# Cer 19:1;O2/24:0

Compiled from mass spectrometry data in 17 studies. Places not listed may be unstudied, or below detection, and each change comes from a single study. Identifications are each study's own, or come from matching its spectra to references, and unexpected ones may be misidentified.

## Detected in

blood plasma (Homo sapiens)  4 studies
blood plasma (Mus musculus)  3 studies
Angus cells (Canis lupus familiaris)  1 study
Bliley cells (Canis lupus familiaris)  1 study
C2 cells (Canis lupus familiaris)  1 study
CMT12 cells (Canis lupus familiaris)  1 study
CMT27 cells (Canis lupus familiaris)  1 study
OS24 cells (Canis lupus familiaris)  1 study
Tyler1 cells (Canis lupus familiaris)  1 study
skeletal muscle (Danio rerio)  1 study
whole body (Haemonchus contortus)  1 study
subcutaneous adipose tissue (Homo sapiens)  1 study
visceral adipose tissue (Homo sapiens)  1 study
bone (Homo sapiens)  1 study
aortic valve (Homo sapiens)  1 study
U2OS cells (Homo sapiens)  1 study
blood (Homo sapiens)  1 study
heart (Mus musculus)  1 study
heart ventricle (Mus musculus)  1 study

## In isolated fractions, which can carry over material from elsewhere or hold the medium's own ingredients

skeletal muscle, mitochondria (Homo sapiens)  1 study
kidney cortex, mitochondria (Rattus norvegicus)  1 study

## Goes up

fibrotic vs mildly diseased section, in tricuspid aortic valve tissue from female patients with fibro-calcific aortic valve disease: 3.2× (n=6)
calcific vs mildly diseased section, in tricuspid aortic valve tissue from female patients with fibro-calcific aortic valve disease: 4.2× (n=6)
calcific vs mildly diseased section, in tricuspid aortic valve tissue from male patients with fibro-calcific aortic valve disease: 2.5× (n=8)
calcific vs mildly diseased section, in bicuspid aortic valve tissue from female patients with fibro-calcific aortic valve disease: 3.5× (n=4)
calcific vs mildly diseased section, in bicuspid aortic valve tissue from male patients with fibro-calcific aortic valve disease: 3.6× (n=4)

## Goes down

alkylglycerol diet vs standard chow, in non-transgenic mice, in blood plasma of 26-week-old female mice: 1.8× (n=11)